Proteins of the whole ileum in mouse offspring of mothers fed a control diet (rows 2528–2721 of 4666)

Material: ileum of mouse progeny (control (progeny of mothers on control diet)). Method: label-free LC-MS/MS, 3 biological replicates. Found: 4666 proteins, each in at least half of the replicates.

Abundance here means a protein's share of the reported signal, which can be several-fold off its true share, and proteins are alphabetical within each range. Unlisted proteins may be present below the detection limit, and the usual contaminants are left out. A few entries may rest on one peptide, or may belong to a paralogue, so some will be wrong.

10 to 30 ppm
Alanyl-tRNA editing protein Aarsd1 (Aarsd1); Phosphatidylserine lipase ABHD16A (Abhd16a); Acyl-coenzyme A amino acid N-acyltransferase 1 (Acnat1); Peroxisomal succinyl-coenzyme A thioesterase (Acot4); Fatty acid CoA ligase Acsl3 (Acsl3); Acylphosphatase-1 (Acyp1); ADP-dependent glucokinase (Adpgk); Alkylglycerol monooxygenase (Agmo); Aldo-keto reductase family 1 member C18 (Akr1c18); Ankyrin repeat domain-containing protein 13A (Ankrd13a); Ankyrin repeat and SAM domain-containing protein 4B (Anks4b).
Brefeldin A-inhibited guanine nucleotide-exchange protein 2 (Arfgef2); ADP-ribosylation factor-like protein 8A (Arl8a); Arf-GAP with SH3 domain, ANK repeat and PH domain-containing protein 2 (Asap2); V-type proton ATPase subunit D (Atp6v1d); Lipid droplet-regulating VLDL assembly factor AUP1 (Aup1); Late secretory pathway protein AVL9 homolog (Avl9); N-acetyllactosaminide beta-1,3-N-acetylglucosaminyltransferase 3 (B3gnt3); Bisphosphoglycerate mutase (Bpgm); ADP-ribosyl cyclase/cyclic ADP-ribose hydrolase 2 (Bst1); Complement C4-B (C4b); Calretinin (Calb2).
Cation channel sperm-associated protein subunit gamma 1 (Catsperg1); Caveolae-associated protein 3 (Cavin3); Carbonyl reductase [NADPH] 3 (Cbr3); Chromobox protein homolog 5 (Cbx5); CUB domain-containing protein 1 (Cdcp1); Calcineurin B homologous protein 1 (Chp1); CLIP-associating protein 1 (Clasp1); Clathrin light chain A (Clta); Conserved oligomeric Golgi complex subunit 5 (Cog5); Conserved oligomeric Golgi complex subunit 7 (Cog7); COMM domain-containing protein 2 (Commd2).
Carboxypeptidase A1 (Cpa1); Cleavage and polyadenylation specificity factor subunit 3 (Cpsf3); Crk-like protein (Crkl); Quinone oxidoreductase-like protein 1 (Cryzl1); Cysteine sulfinic acid decarboxylase (Csad); C-terminal-binding protein 2 (Ctbp2); Cytochrome b-245 light chain (Cyba); DDB1- and CUL4-associated factor 7 (Dcaf7); Dephospho-CoA kinase domain-containing protein (Dcakd); D-dopachrome decarboxylase (Ddt); Alpha-defensin 31 (Defa31).
ATP-dependent RNA helicase DHX30 (Dhx30); DnaJ homolog subfamily B member 4 (Dnajb4); Deoxynucleotidyltransferase terminal-interacting protein 2 (Dnttip2); Dedicator of cytokinesis protein 5 (Dock5); ATP-dependent RNA helicase homolog DQX1 (Dqx1); Enoyl-CoA hydratase domain-containing protein 2, mitochondrial (Echdc2); Selenocysteine-specific elongation factor (Eefsec); Ephrin-B1 (Efnb1); Protein EFR3 homolog A (Efr3a); EH domain-containing protein 3 (Ehd3); Eukaryotic translation initiation factor 4B (Eif4b).
ER membrane protein complex subunit 2 (Emc2); Steroid hormone receptor ERR1 (Esrra); Exosome complex component RRP41 (Exosc4); Acyl-CoA 6-desaturase (Fads2); Fibroblast growth factor-binding protein 1 (Fgfbp1); FHF complex subunit HOOK interacting protein 2A (Fhip2a); Peptidyl-prolyl cis-trans isomerase FKBP11 (Fkbp11); FAD synthase (Flad1); Flotillin-1 (Flot1); Fascin (Fscn1); Polypeptide N-acetylgalactosaminyltransferase 2 (Galnt2).
1,4-alpha-glucan-branching enzyme (Gbe1); Glutamate--cysteine ligase regulatory subunit (Gclm); Ganglioside GM2 activator (Gm2a); Guanine nucleotide-binding protein G(o) subunit alpha (Gnao1); Glucosamine-6-phosphate deaminase 2 (Gnpda2); Golgin subfamily A member 2 (Golga2); Golgi phosphoprotein 3 (Golph3); Guanylate cyclase soluble subunit alpha-1 (Gucy1a1); Guanylyl cyclase C (Gucy2c); Guanylate kinase (Guk1); Histone H3.1 (H3c1).
Very-long-chain (3R)-3-hydroxyacyl-CoA dehydratase 2 (Hacd2); 11-beta-hydroxysteroid dehydrogenase 1 (Hsd11b1); Intercellular adhesion molecule 1 (Icam1); Interferon-induced helicase C domain-containing protein 1 (Ifih1); Inositol polyphosphate 1-phosphatase (Inpp1); E3 ubiquitin-protein ligase Itchy (Itch); Integrin beta-3 (Itgb3); KN motif and ankyrin repeat domain-containing protein 2 (Kank2); ER lumen protein-retaining receptor 1 (Kdelr1); LanC-like protein 2 (Lancl2); DNA ligase 1 (Lig1).
Protein lin-7 homolog A (Lin7a); Acyl-CoA:lysophosphatidylglycerol acyltransferase 1 (Lpgat1); Leucine-rich repeat-containing protein 1 (Lrrc1); U6 snRNA-associated Sm-like protein LSm3 (Lsm3); Tyrosine-protein kinase Lyn (Lyn); Ensconsin (Map7); Mitogen-activated protein kinase 6 (Mapk6); Serine/threonine-protein kinase MARK2 (Mark2); Matrix extracellular phosphoglycoprotein (Mepe); Major facilitator superfamily domain-containing protein 10 (Mfsd10); Myeloid cell nuclear differentiation antigen-like protein (Mndal).
MOB kinase activator 2 (Mob2); Major histocompatibility complex class I-related protein 1 (Mr1); Large ribosomal subunit protein uL11m (Mrpl11); Large ribosomal subunit protein bL17m (Mrpl17); Large ribosomal subunit protein uL23m (Mrpl23); Large ribosomal subunit protein mL39 (Mrpl39); Large ribosomal subunit protein bL9m (Mrpl9); Small ribosomal subunit protein mS27 (Mrps27); Small ribosomal subunit protein bS1m (Mrps28); Small ribosomal subunit protein uS7m (Mrps7); Mevalonate kinase (Mvk).
N-alpha-acetyltransferase 10 (Naa10); Arylamine N-acetyltransferase 2 (Nat2); Condensin complex subunit 1 (Ncapd2); Ubiquitin-like protein NEDD8 (Nedd8); Nuclear factor NF-kappa-B p105 subunit (Nfkb1); NLR family CARD domain-containing protein 4 (Nlrc4); NPC intracellular cholesterol transporter 2 (Npc2); NudC domain-containing protein 1 (Nudcd1); Nuclear pore complex protein Nup107 (Nup107); Nuclear pore complex protein Nup54 (Nup54); ORM1-like protein 2 (Ormdl2).
Serine/threonine-protein kinase PAK 4 (Pak4); Pterin-4-alpha-carbinolamine dehydratase (Pcbd1); Phosducin-like protein 3 (Pdcl3); cGMP-dependent 3',5'-cyclic phosphodiesterase (Pde2a); Phytanoyl-CoA dioxygenase, peroxisomal (Phyh); GPI-anchor transamidase (Pigk); GPI-anchor transamidase component PIGT (Pigt); Phosphatidylinositol 5-phosphate 4-kinase type-2 beta (Pip4k2b); Pyridoxine-5'-phosphate oxidase (Pnpo); Peptidyl-prolyl cis-trans isomerase F, mitochondrial (Ppif); Nuclear inhibitor of protein phosphatase 1 (Ppp1r8).
Serine/threonine-protein phosphatase 4 regulatory subunit 3A (Ppp4r3a); PRA1 family protein 2 (Praf2); 5'-AMP-activated protein kinase subunit gamma-2 (Prkag2); Protein kinase C beta type (Prkcb); N-acetyltaurine hydrolase (Pter); Protein-tyrosine kinase 2-beta (Ptk2b); Pyridine nucleotide-disulfide oxidoreductase domain-containing protein 2 (Pyroxd2); Rab3 GTPase-activating protein non-catalytic subunit (Rab3gap2); Probable arginine--tRNA ligase, mitochondrial (Rars2); Retinoblastoma-binding protein 5 (Rbbp5); Serine hydrolase RBBP9 (Rbbp9).
Rhophilin-2 (Rhpn2); Receptor-interacting serine/threonine-protein kinase 1 (Ripk1); Ribonuclease H1 (Rnaseh1); Replication protein A 32 kDa subunit (Rpa2); Regulatory-associated protein of mTOR (Rptor); Scaffold attachment factor B1 (Safb); Saccharopine dehydrogenase-like oxidoreductase (Sccpdh); Sec1 family domain-containing protein 2 (Scfd2); Protein SCO1 homolog, mitochondrial (Sco1); Thioredoxin reductase-like selenoprotein T (Selenot); Beta-sarcoglycan (Sgcb).
Epsilon-sarcoglycan (Sgce); Monocarboxylate transporter 10 (Slc16a10); Neutral amino acid transporter B(0) (Slc1a5); UDP-N-acetylglucosamine transporter (Slc35a3); Adenosine 3'-phospho 5'-phosphosulfate transporter 1 (Slc35b2); Choline transporter-like protein 2 (Slc44a2); Sodium-coupled monocarboxylate transporter 1 (Slc5a8); Sodium/hydrogen exchanger 1 (Slc9a1); Sorting nexin-18 (Snx18); Sorting nexin-6 (Snx6); Sp110 nuclear body protein (Sp110).
Sphingosine kinase 2 (Sphk2); Serine palmitoyltransferase 1 (Sptlc1); Metalloreductase STEAP3 (Steap3); Stathmin (Stmn1); Surfeit locus protein 1 (Surf1); Supervillin (Svil); Translational activator of cytochrome c oxidase 1 (Taco1); Serine/threonine-protein kinase TAO3 (Taok3); TBC1 domain family member 13 (Tbc1d13); Transcription factor A, mitochondrial (Tfam); THO complex subunit 1 (Thoc1).
THO complex subunit 6 homolog (Thoc6); Transmembrane protein 120A (Tmem120a); Mitochondrial import receptor subunit TOM22 homolog (Tomm22); Transmembrane O-methyltransferase homolog (Tomt); Trafficking protein particle complex subunit 11 (Trappc11); Trafficking protein particle complex subunit 3 (Trappc3); Trafficking protein particle complex subunit 5 (Trappc5); Tetraspanin-15 (Tspan15); Tubulin alpha chain-like 3 (Tubal3); Ubiquitin domain-containing protein UBFD1 (Ubfd1); Ubiquilin-1 (Ubqln1).
UBX domain-containing protein 1 (Ubxn1); Uridine-cytidine kinase-like 1 (Uckl1); Syndetin (Vps50); Actin-binding protein WASF2 (Wasf2); WASH complex subunit 5 (Washc5); Zinc finger CCCH-type antiviral protein 1 (Zc3hav1); Centromere/kinetochore protein zw10 homolog (Zw10).